**PA2176, NAD-dependent epimerase, Pseudomonas aeruginosa [Q9I1T9]**

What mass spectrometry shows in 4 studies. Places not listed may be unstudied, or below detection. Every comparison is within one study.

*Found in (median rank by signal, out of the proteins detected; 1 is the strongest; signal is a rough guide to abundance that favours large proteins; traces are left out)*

cultured cells; no. 1900 of 3800 (3 studies, 1600 to 2300)

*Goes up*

hydrogen peroxide (2 h) vs untreated 2 h control [Pseudomonas aeruginosa clinical isolate LESB58 grown in cation-adjusted Mueller-Hinton broth]: 2.7x (n=4)
10 µM D3 vs DMSO [Pseudomonas aeruginosa PAO1 cells]: 2.1x (n=4)